# wrd Serine/threonine protein phosphatase 2A regulatory subunit, Drosophila melanogaster

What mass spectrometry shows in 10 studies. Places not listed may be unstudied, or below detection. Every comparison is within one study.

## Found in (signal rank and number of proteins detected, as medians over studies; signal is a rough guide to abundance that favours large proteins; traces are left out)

embryo | rank 690 of 1600 (1 study)
prepupa | rank 1800 of 6900 (1 study)
head | rank 1800 of 5100 (2 studies, 1500 to 2100)
larva | rank 2500 of 5100 (2 studies, 2500 to 2600)
testis | rank 3000 of 5700 (1 study)

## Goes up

salm knockdown vs wild type [indirect flight muscles of adult Drosophila melanogaster]: 1.7-fold (n=2)

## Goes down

P. entomophila infection (16 h) vs uninfected [dissected guts of adult female Drosophila melanogaster]: 1.5-fold (n=5)

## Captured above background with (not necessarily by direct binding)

dSTING-MiniTurbo pull-down vs EGFP control [streptavidin pull-downs of biotinylated proteins from Drosophila S2 cells]: 3.4-fold (n=6)
Cmb:GFP with GFP nanobody-TurboID vs flies without Cmb:GFP [streptavidin pull-downs from testes lysates of Drosophila expressing GFP nanobody-TurboID]: 2.2-fold (n=3)

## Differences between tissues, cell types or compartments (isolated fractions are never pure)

jump muscle vs flight muscle [Drosophila melanogaster]: 2.3-fold higher (n=2)